## Schizosaccharomyces pombe SPAC1486.06, Probable nicotinate phosphoribosyltransferase [Q9UTK3]

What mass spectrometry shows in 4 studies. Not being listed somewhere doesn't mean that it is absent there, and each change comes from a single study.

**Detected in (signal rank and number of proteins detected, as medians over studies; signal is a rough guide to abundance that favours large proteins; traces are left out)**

- cultured cells; #870 of 2400 (3 studies, 720 to 920)

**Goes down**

- phosphate-free medium for 8 h vs before starvation — Schizosaccharomyces pombe whole-cell lysates — 2.1x
- phosphate-free medium for 12 h vs before starvation — Schizosaccharomyces pombe whole-cell lysates — 3.5x
- phosphate-free medium for 24 h vs before starvation — Schizosaccharomyces pombe whole-cell lysates — 4.7x